**Escherichia coli nth, Endonuclease III**

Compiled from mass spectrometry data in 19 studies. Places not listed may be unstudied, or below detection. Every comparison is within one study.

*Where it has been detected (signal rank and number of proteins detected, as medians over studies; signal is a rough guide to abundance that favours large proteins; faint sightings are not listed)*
- cultured cells	#1100 of 2100 (13 studies, middle half 1000 to 1300)
- cultured cells (Escherichia coli with Escherichia virus T7)	#1400 of 2700 (1 study)
- biofilm	#1600 of 2400 (1 study)

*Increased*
- aerobic vs anaerobic growth, wild type — uropathogenic Escherichia coli CFT073 cells grown in MOPS glucose minimal medium — 1.7× (n=3)
- aerobic vs anaerobic growth, wild type — Escherichia coli K-12 MG1655 cells grown in MOPS glucose minimal medium — 2.1× (n=3)
- nitroxoline-resistant mutant M10 vs wild type — Escherichia coli ATCC 25922 grown to early stationary phase in Mueller-Hinton broth — 1.8× (n=4)
- lon E240K suppressor vs rnpA49 parent, both at 30 C — Escherichia coli K-12 MG1655 cultures — 1.4× (n=2)
- lon E240K suppressor vs rnpA49 parent, both at 40 C — Escherichia coli K-12 MG1655 cultures — 1.7× (n=2)
- 5x rnpA49 amplification vs rnpA49 parent, both at 40 C — Escherichia coli K-12 MG1655 cultures — 1.4× (n=2)

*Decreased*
- early stationary phase vs exponential phase — Escherichia coli K-12 DH5α cells grown in M9LB medium — 1.4× (n=3)
- early stationary phase vs exponential phase — OOPS interphase (protein-RNA adducts) from UV-cross-linked Escherichia coli K-12 DH5α cells grown in M9LB medium — 1.4× (n=3)

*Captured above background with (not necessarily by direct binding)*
- RpoB-SPA pull-down vs untagged K12 mock pull-down — anti-FLAG pull-downs from Escherichia coli K12 lysate with TEV elution — quantified only in RpoB bait (n=3, technical repeats)